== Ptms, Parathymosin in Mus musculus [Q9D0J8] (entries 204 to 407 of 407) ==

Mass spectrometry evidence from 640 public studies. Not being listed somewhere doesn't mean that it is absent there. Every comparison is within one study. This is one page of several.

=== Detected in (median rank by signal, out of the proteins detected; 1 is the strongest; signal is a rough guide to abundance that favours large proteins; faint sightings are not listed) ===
- embryo: rank 2000 of 5700 (1 study)
- gastrocnemius muscle: rank 1600 of 3800 (4 studies, 990 to 2100)
- preosteoclasts: rank 2000 of 5600 (1 study)
- reprogrammed hepatocytes: rank 1600 of 3800 (1 study)
- ventral tegmental area: rank 1600 of 3200 (1 study)
- embryonic stem cells: rank 2000 of 5000 (16 studies, middle half 1100 to 2700)
- peripheral nerve: rank 1500 of 2900 (1 study)
- preMegE bone marrow progenitors: rank 1800 of 4200 (1 study)
- cytotoxic T cells: rank 2300 of 6600 (5 studies, 1300 to 2700)
- B16-F10 cells: rank 2400 of 7400 (1 study)
- glomeruli: rank 2800 of 9700 (1 study)
- liver sinusoidal endothelial cells: rank 2300 of 6500 (1 study)
- small intestine epithelium: rank 1900 of 4200 (2 studies)
- saliva: rank 1500 of 2700 (1 study)
- kidney tubules: rank 2300 of 6100 (2 studies, 460 to 4200)
- MEF cells: rank 2100 of 5100 (1 study)
- tibialis anterior muscle: rank 1700 of 3000 (1 study)
- astrocytes: rank 2500 of 6800 (2 studies, 800 to 4200)
- primary myoblasts: rank 1900 of 4100 (1 study)
- hepatoma cells: rank 2800 of 8600 (1 study)
- muscle: rank 1800 of 3500 (1 study)
- lung tumor: rank 2200 of 5000 (2 studies, 2000 to 2400)
- CGR8 cells: rank 2400 of 6000 (1 study)
- gastruloids: rank 2200 of 5000 (1 study)
- bone marrow-derived dendritic cells: rank 1600 of 2600 (1 study)
- spermatogonia: rank 2200 of 4600 (1 study)
- medial prefrontal cortex: rank 1600 of 2400 (1 study)
- B cells: rank 2600 of 6000 (1 study)
- MH22a cells: rank 2600 of 6300 (1 study)
- pericytes: rank 2400 of 5000 (1 study)
- Th2 cells: rank 2900 of 7200 (1 study)
- cortical neurons (Mus musculus with West Nile virus): rank 2400 of 4800 (1 study)
- Purkinje cells: rank 1800 of 2600 (1 study)
- lung neutrophils: rank 2200 of 3800 (1 study)
- thalamus: rank 3500 of 8800 (1 study)
- KPK cells: rank 2200 of 3700 (1 study)
- mixed forebrain culture: rank 2200 of 3300 (1 study)
- AML cells: rank 3000 of 5600 (1 study)
- lineage-negative bone marrow cells: rank 2700 of 4000 (1 study)
- preCFU-E bone marrow progenitors: rank 2800 of 4400 (1 study)
- primary neurons: rank 4200 of 9200 (1 study)
- LLC cells: rank 3300 of 5500 (1 study)
- oocytes: rank 3100 of 4800 (2 studies, 2400 to 3900)
- spleen B cells: rank 3700 of 5900 (2 studies, 3100 to 4200)
- lymph node T cells: rank 4500 of 7000 (1 study)
- ML-1 cells: rank 4600 of 7000 (1 study)
- hippocampal graft (Homo sapiens with Mus musculus): rank 4900 of 7600 (1 study)
- activated B cells: rank 5000 of 7800 (2 studies, 4000 to 5900)
- visceral adipose tissue: rank 5300 of 8700 (1 study)
- subcutaneous adipose tissue: rank 5600 of 8700 (1 study)

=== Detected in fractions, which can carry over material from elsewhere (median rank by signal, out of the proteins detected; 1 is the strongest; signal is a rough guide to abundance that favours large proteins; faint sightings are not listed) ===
- dental epithelium, cytoplasm: rank 5 of 790 (1 study)
- dental epithelium, nucleus: rank 22 of 2000 (1 study)
- cortical neuron soma, soma: rank 45 of 5800 (1 study)
- cortical cultures, culture medium (Mus musculus with Human alphaherpesvirus 1): rank 100 of 2600 (1 study)
- cortical cultures, culture medium: rank 120 of 2500 (1 study)
- brain microvessels, microvascular fragments: rank 340 of 9100 (1 study)
- liver, membranes: rank 210 of 3500 (1 study)
- retina outer nuclear layer, outer nuclear layer: rank 210 of 3200 (1 study)
- cancer-associated fibroblasts, culture medium: rank 220 of 3400 (1 study)
- RAW264.7 cells, extracellular vesicles: rank 130 of 930 (1 study)
- gonadal white adipocytes, culture medium: rank 380 of 6900 (1 study)
- C2C12 myotubes, culture medium: rank 170 of 1200 (1 study)
- hippocampus, soluble fraction: rank 210 of 1500 (1 study)
- Melan-a cells, culture medium: rank 180 of 850 (1 study)
- lung, insoluble fraction: rank 300 of 2000 (1 study)
- small intestinal epithelial cells, cytosol: rank 480 of 4900 (1 study)
- 3T3-J2 fibroblasts, culture medium: rank 240 of 1100 (1 study)
- mesothelial cells, cytosol: rank 480 of 4200 (1 study)
- pancreatic cancer cells, culture medium: rank 410 of 2800 (1 study)
- cerebellum, synaptic membranes: rank 420 of 3000 (1 study)
- cytotoxic T cells, culture medium: rank 280 of 1000 (1 study)
- liver, cytoplasm: rank 730 of 6600 (1 study)
- liver, post-nuclear supernatant: rank 560 of 3800 (1 study)
- brain, membranes: rank 300 of 1100 (1 study)
- embryonic fibroblasts, culture medium: rank 450 of 2300 (2 studies, 270 to 630)
- lung, soluble fraction: rank 420 of 1900 (1 study)
- retina photoreceptor segments, photoreceptor segments: rank 590 of 3000 (1 study)
- primary myoblasts, cytoplasm: rank 730 of 3800 (1 study)
- astrocytes, culture medium: rank 710 of 3400 (1 study)
- hepatic stellate cells, cytosol: rank 730 of 3100 (1 study)
- 9091 pancreatic cancer cells, culture medium: rank 710 of 2700 (1 study)
- MH-S cells, extracellular vesicles: rank 910 of 4300 (1 study)
- hippocampus, synaptic membranes: rank 790 of 2900 (1 study)
- bone marrow, cytoplasm: rank 1300 of 7300 (1 study)
- lung, extracellular vesicles: rank 890 of 3600 (1 study)
- bone marrow neutrophils, neutrophil extracellular traps (Mus musculus with SFTS virus): rank 1100 of 4200 (1 study)
- embryonic stem cells, chromatin: rank 1900 of 7900 (1 study)
- striatum, synaptosomes: rank 2200 of 7800 (1 study)

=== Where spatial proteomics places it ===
- cytosol: RAW264.7 cells
- cytoplasm: liver

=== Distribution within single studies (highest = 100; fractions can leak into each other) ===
- right atrium 100, left atrium 96, right ventricle 58, left ventricle 39
- thymus 100, kidney 40, lung 35, spleen 34
- blastocyst 100, 8-cell embryo 91, morula 18
- microglia 100, cultured microglia 21, BV-2 cells 8
- liver 100, kidney 72, gonadal adipose tissue 47, small intestine 46, down to bone marrow 11
- sciatic nerve 100, dorsal root ganglion 35, paw skin 21, dorsal spinal cord 7
- fractions of neural stem cells: cytosol 100, whole 48, nucleus 7

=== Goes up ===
- trametinib plus nintedanib (3 days) vs untreated, in secreted proteins in concentrated culture supernatant of mouse 9091 pancreatic cancer cells: 2.7x (n=3)
- trametinib plus nintedanib (7 days) vs untreated, in secreted proteins in concentrated culture supernatant of mouse 9091 pancreatic cancer cells: 3x (n=3)
- Dot1l knockout vs wild type, in mouse CD8 T cells activated and expanded in culture for 8 days: 2.9x (n=4)
- SGC-0946 vs DMSO, in mouse CD8 T cells activated and expanded in culture for 8 days: 5.1x (n=4)
- CD3/CD28 stimulation for 48 h vs not stimulated, Foxk1 knockout, in CD8+ T cells from wild-type mice: 2.3x (n=4)
- CYLD-deficient vs wild-type, day 3 of reprogramming, in mouse embryonic fibroblasts and early iPSC colonies during reprogramming with Yamanaka factors: 1.6x (n=3)
- 50 nM rapamycin (40 h) vs DMSO in control cells, in mouse EPP2 pancreatic cancer cells with doxycycline-induced Cas9: 1.9x (n=5)
- 50 nM rapamycin (40 h) vs DMSO in Ctu1 knockout cells, in mouse EPP2 pancreatic cancer cells with doxycycline-induced Cas9: 1.5x (n=5)
- 50 nM rapamycin (40 h) vs DMSO in Elp3 knockout cells, in mouse EPP2 pancreatic cancer cells with doxycycline-induced Cas9: 1.7x (n=5)
- 96 h vs 0 h, in mouse embryonic stem cell-derived gastruloids: 2.6x (n=3)
- 120 h vs 0 h, in mouse embryonic stem cell-derived gastruloids: 1.9x (n=3)
- Ssbp1 knockout vs control, in ultrapure mitochondria isolated from hearts of 17-week-old mice: 3.6x (n=5)
- heterozygous Chchd10 mutant knock-in vs wild type, in heart tissue of mice: 1.6x (n=4)
- AAV wild-type Rbm20 vs PBS, in wild-type mice, in hearts of mice: 1.8x (n=4)
- Rbm20 P635L knock-in vs wild type, in NP-40 soluble fraction of left ventricles of 14-17 week old mice: 1.3x (n=6)
- Rbm20 R636Q knock-in vs wild type, in NP-40 soluble fraction of left ventricles of 14-17 week old mice: 1.4x (n=6)
- type 2 diabetes (DMSO vehicle) vs healthy control, in hippocampus of adult mice: 1.7x (n=4)
- unilateral ureteral obstruction vs sham operation, in kidney of adult mice: 1.7x (n=5)
- ethanol vs untreated, in Bbs4 knockout cells, in mouse kidney medullary (KM) cells: 2.7x (n=3)
- K6W-Ub transgenic vs wild type, at postnatal day 1, in whole lenses of postnatal day 1 C57BL/6J mice: 1.5x (n=3)
- AML1-ETO-driven vs MLL-AF9-driven leukemia, in leukemia stem cell-enriched GFP+Kit+ bone marrow cells from mice transplanted with LSK cells transduced with an oncogene: 9.4x (n=4)
- IMT vs vehicle, both on a chow diet, in ultrapure mitochondria isolated from liver of adult male C57BL/6N mice on a chow diet: 1.9x (n=3)
- IMT vs vehicle, both on a high-fat diet, in ultrapure mitochondria isolated from liver of adult male C57BL/6N mice on a high-fat diet: 1.9x (n=3)
- p62 T352A knock-in vs p62 wild type, both with hepatocyte Atg7 knockout, in cytoplasmic fraction of livers from 3-month-old C57BL/6 mice: 2x
- alectinib vs DMSO, in mouse lung tumor-derived cells expressing Eml4-Alk variant 1: 9.6x (n=4)
- brigatinib vs DMSO, in mouse lung tumor-derived cells expressing Eml4-Alk variant 1: 3.6x (n=4)
- lorlatinib vs DMSO, in mouse lung tumor-derived cells expressing Eml4-Alk variant 1: 4x (n=4)
- tirapazamine-resistant subline (kept in 5 µM tirapazamine) vs parental line, in mouse MH22a hepatoma cells: 2x (n=3)
- 4-hydroxytamoxifen-induced Wnk1 deletion vs ethanol, in Wnk1 fl/- MLL-AF9 mouse leukaemia cells grown in culture: 1.4x (n=4)
- RNF185 shRNA knockdown vs empty pLKO vector control, in mouse prostate cancer MPC3 cells: 1.6x (n=3)
- Pkp2 conditional knockout vs control, in right ventricle of mice: 2.6x (n=5)
- high-fat diet, L-NAME and chronic hypoxia vs standard chow diet, in right ventricle of adult mice: 1.8x (n=4)
- chronic hypoxia vs standard chow diet (normoxia), in right ventricle of adult mice: 1.7x (n=4)
- 4 weeks vs 1 week of age, in spleen of C57BL/6J mice: 1.6x (n=10)
- activated (CD11a-positive) vs control (CD11a-negative) CD4+ T cells, in wild-type mice, in flow-sorted splenic CD4+ T cells from Plasmodium chabaudi-infected mice at day 6 of infection: 2.2x (n=3)
- corneal abrasion (18 h) vs basal, in Pax6+/+ mice, in tears of adult female mice: 2.7x (n=5)
- HDAC1 knockout vs wild type, under classical Th2 polarisation, in in vitro polarised CD4+ T cells from spleen and lymph nodes of mice: 1.9x (n=4)

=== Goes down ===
- smooth muscle Srf knockout vs Cre-negative control, in whole aorta of Srf-floxed mice treated with tamoxifen: 2.5x (n=6)
- LPS + IL-4 stimulation vs naive, in primary B cells from mouse lymph nodes, activated in culture: 2.6x (n=3)
- activated vs naive, in primary B cells from mouse lymph nodes: 2.1x (n=3)
- LPS and IL-4 (24 h) vs naive, in CD19+ B cells sorted from lymph nodes of adult C57BL/6 mice: 3.1x (n=3)
- TLR9 ligand added vs none, in wild-type B cells stimulated with anti-IgM and anti-CD40, in splenic CD23+ B cells from mice, purified and stimulated in vitro: 2.5x (n=4)
- TLR9 ligand added vs none, in Rock1 knockout B cells stimulated with anti-IgM and anti-CD40, in splenic CD23+ B cells from mice, purified and stimulated in vitro: 2.6x (n=4)
- anti-CD40 + IL-4 (40 h) vs naive, in B cells purified from lymph nodes of adult C57BL/6 mice: 2.4x (n=3)
- anti-IgM + anti-CD40 + IL-4 (40 h) vs naive, in B cells purified from lymph nodes of adult C57BL/6 mice: 2.2x (n=3)
- anti-IgM + IL-4 (40 h) vs naive, in B cells purified from lymph nodes of adult C57BL/6 mice: 2.4x (n=3)
- methyl beta-cyclodextrin (24 h) vs vehicle, in membrane fraction of bone marrow cells from INR leukemic mice cultured ex vivo: 2.4x (n=3)
- 4 weeks vs 1 week of age, in brain of C57BL/6J mice: 1.5x (n=9)
- LPS (48 h) vs unchallenged, wild type mice, in bronchoalveolar lavage fluid of mice: 8.1x
- LPS (48 h) vs unchallenged, mannose receptor knockout mice, in bronchoalveolar lavage fluid of mice: 9.5x
- CD3/CD28 activation for 24 h vs non-stimulated, empty vector, in primary CD4+ T cells from mice transduced with an empty vector: 2.2x (n=4)
- CD3/CD28 activation for 48 h vs non-stimulated, empty vector, in primary CD4+ T cells from mice transduced with an empty vector: 2.5x (n=4)
- day 3 vs day 0 of reprogramming, wild-type, in mouse embryonic fibroblasts and early iPSC colonies during reprogramming with Yamanaka factors: 4.4x (n=3)
- Dmxl1 and Dmxl2 double knockout vs control sgRNA, in conditioned Opti-MEM medium (secretome) of doxycycline-induced Cas9 mouse embryonic fibroblasts: 3.4x (n=5)
- 24 h of epiblast-like cell induction vs untreated, in mouse embryonic stem cells (E14TG2a) differentiated towards epiblast-like cells: 1.7x (n=4)
- 48 h of epiblast-like cell induction vs untreated, in mouse embryonic stem cells (E14TG2a) differentiated towards epiblast-like cells: 2.4x (n=4)
- 72 h of epiblast-like cell induction vs untreated, in mouse embryonic stem cells (E14TG2a) differentiated towards epiblast-like cells: 2.4x (n=4)
- serum/LIF steady state vs 2iL ground state, in mouse E14Tg2a embryonic stem cells: 2.3x (n=3)
- epiblast-like stem cells (72 h) vs 2iL ground state, in mouse E14Tg2a embryonic stem cells: 1.6x (n=3)
- 2iL to serum/LIF for 1 day vs 2iL, in mouse E14Tg2a embryonic stem cells: 1.8x (n=3)
- 2iL to serum/LIF for 3 days vs 2iL, in mouse E14Tg2a embryonic stem cells: 2.1x (n=3)
- 2iL to serum/LIF for 7 days vs 2iL, in mouse E14Tg2a embryonic stem cells: 1.8x (n=3)
- cyclopiazonic acid (36 h) vs untreated, in cranial motor neurons induced from mouse embryonic stem cells: 2x (n=2)
- 72 h vs 0 h, in mouse embryonic stem cell-derived gastruloids: 2x (n=3)
- Lrpprc knockout vs control, in Percoll-purified mitochondria from hearts of mice: 2.1x (n=3)
- Tg-SwDI vs wild type, both placebo treated, in hippocampus of female mice: 1.3x (n=4)
- LPS (24 h) vs untreated, in Kdm5b knockout cells, in immortalized adult-derived mouse microglial (IMG) cells: 2.3x (n=3)
- SEKI melanoma xenograft cachexia vs tumour-free controls, females, in liver of BALB/c nude mice: 1.3x (n=2)
- SEKI melanoma xenograft cachexia vs tumour-free controls, males, in liver of BALB/c nude mice: 1.5x (n=2)
- hepatocyte-specific Atg7 knockout vs control, in cytoplasmic fraction of livers from 3-month-old C57BL/6 mice: 2.1x
- hepatocyte Atg7 knockout with p62 S351A vs control, in cytoplasmic fraction of livers from 3-month-old C57BL/6 mice: 1.7x
- lean-mouse adipocyte EVs (SEC) vs vehicle, in SILAC heavy-labelled mouse MIN6 insulinoma cells: 1.6x (n=4)
- lean-mouse adipocyte EVs (ultracentrifugation) vs vehicle, in SILAC heavy-labelled mouse MIN6 insulinoma cells: 1.9x (n=4)
- obese-mouse adipocyte EVs (ultracentrifugation) vs vehicle, in SILAC heavy-labelled mouse MIN6 insulinoma cells: 1.8x (n=4)
- cycloheximide vs control, in mouse NIH/3T3 fibroblasts: quantified only in Control (n=4)
- imiquimod with vehicle gel vs vehicle gel only, in back skin of adult mice: 2x (n=6)
- R6/2 vs non-carrier, both with astrocyte-targeted ZFP, in striatum of mice: 2.9x (n=3)
- pathogenic Th2 (TSLP + anti-GITR) vs classical Th2 polarisation, in HDAC1 knockout cells, in in vitro polarised CD4+ T cells from spleen and lymph nodes of mice: 1.4x (n=4)

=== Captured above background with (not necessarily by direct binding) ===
- MECP2 BioID pull-down vs luciferase BioID control, in BioID streptavidin pull-downs from cultured mouse cortical neurons: 3.6x (n=3)
- cilia-targeted BioID2 vs BioID2 alone, in Dlg1 knockout cells, in streptavidin pull-downs from mouse IMCD3 cells expressing BioID2 fusion constructs: quantified only in cilia-BioID2 Dlg1 KO (n=6, technical repeats)

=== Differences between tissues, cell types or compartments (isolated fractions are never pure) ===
- CD11b-high vs CD11b-low precursors, both from control mice, in Mus musculus bone marrow monocytes: 1.7x higher (n=4)
- brain capillary fraction vs whole brain lysate, in Mus musculus: 5.9x lower (n=4)
- cerebellum vs hippocampus, males, in Mus musculus synaptic membranes: 1.7x higher (n=4)
- tuft cells vs secretory progenitors and deep crypt secretory cells, in Mus musculus: 2x higher (n=3)
- dentate gyrus granule cells vs CA pyramidal cells, in Mus musculus: 3.5x higher (n=2)
- dorsal spinal cord vs dorsal root ganglia, in Mus musculus: 5.3x lower (n=6)
- BFP-positive vs reporter-negative cells, in FACS-sorted cells from mouse embryonic stem cell-derived gastruloids: 2.1x lower (n=3)
- left atrium vs left ventricle, in heart tissue of mice: 2.5x higher (n=3)
- Lgr5-high cells vs Lgr5-low cells, in Mus musculus: 3x higher (n=12)
- liver vs brain, in Mus musculus: 1.4x higher (n=2)
- nucleus vs whole cell input, in mouse neural stem cells: 6.7x lower (n=4)
- nucleus vs cytosol, in mouse neural stem cells: 14x lower (n=4)
- pDC vs cDC2, in Mus musculus: 2.4x higher (n=4)
- preCFU-E vs preMegE, both wild type, in Mus musculus: 2.1x lower (n=3)
- outer nuclear layer vs photoreceptor segments, in control mice, in Mus musculus: 3.2x higher (n=6)
- right atrium vs right ventricle, in heart tissue of mice: 1.7x higher (n=3)
- epithelial cell-enriched fraction vs whole jejunum tissue, in Mus musculus: 2x lower (n=9)
- thymus vs spleen, in Mus musculus: 2.4x higher (n=3)

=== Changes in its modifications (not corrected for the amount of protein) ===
- S13 phosphorylation (Q9D0J8): BCNU and auranofin (2 h) vs untreated, both stimulated with insulin, in 3T3-L1 adipocytes differentiated in culture from fibroblasts: 2.2x higher (n=4)
- S13 phosphorylation (Q9D0J8): insulin (100 nM, 10 min) vs no insulin, in control cells, in mouse 3T3-L1 adipocytes differentiated in culture: 2.6x higher (n=6)
- S13 phosphorylation (Q9D0J8): chronic insulin vs untreated, both insulin-stimulated, in mouse 3T3-L1 adipocytes differentiated in culture: 4.7x lower (n=4)
- S2 phosphorylation (Q9D0J8): etoposide (0.5 µM, 4 h) vs untreated, in mouse embryonic stem cells grown in SILAC medium: 5.5x higher (n=2)
- S2 phosphorylation (Q9D0J8): 15 Gy irradiation vs no irradiation, PARPi-naive tumours, in BRCA1-deficient KB1P mammary tumours of mice: 4.7x higher (n=12)
- S2 and/or S5 phosphorylation (Q9D0J8): 4OHT induction of cRAF-ErT2 (2 h) vs non-induced, both with DMSO, in Erk1-knockout, Erk2-null mouse embryonic stem cells expressing analogue-sensitive Erk2 Q103A and inducible cRAF-ErT2: 1.3x lower (n=3)
- S2 and/or S5 phosphorylation (Q9D0J8): ErbB2 knock-in with ERRα knockout vs wild type, in hearts of 15-week-old male FVB mice: quantified only in KI:KO (n=5)
- S5 phosphorylation (Q9D0J8): 72 h of epiblast-like cell induction vs untreated, in mouse embryonic stem cells (E14TG2a) differentiated towards epiblast-like cells: 2.6x lower (n=4)
- S5 phosphorylation (Q9D0J8): 15 Gy irradiation vs no irradiation, PARPi-naive tumours, in BRCA1-deficient KB1P mammary tumours of mice: 3.2x higher (n=12)